== Myt1 – Myelin transcription factor 1 in Mus musculus ==

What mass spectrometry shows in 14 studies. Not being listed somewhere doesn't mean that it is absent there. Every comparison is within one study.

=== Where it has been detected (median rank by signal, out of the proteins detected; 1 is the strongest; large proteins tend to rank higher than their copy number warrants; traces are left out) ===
  embryo head — no. 2900 of 7400 (1 study)
  inhibitory forebrain neurons — no. 2200 of 3800 (1 study)
  Neuro-2a cells — no. 3100 of 6900 (3 studies, 2000 to 3400)
  neuroblastoma tumor — no. 4100 of 8200 (2 studies, 3900 to 4300)
  MIN6 cells — no. 4400 of 8300 (1 study)
  retina — no. 3900 of 5900 (4 studies, 2500 to 4300)
  neural retina — no. 3700 of 5300 (1 study)

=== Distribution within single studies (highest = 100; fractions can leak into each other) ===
  fractions of neural stem cells: nucleus 100, whole 23, cytosol 6

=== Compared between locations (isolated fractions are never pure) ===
  nucleus vs whole cell input — mouse neural stem cells — 4.3-fold higher (n=4)
  nucleus vs cytosol — mouse neural stem cells — 14-fold higher (n=4)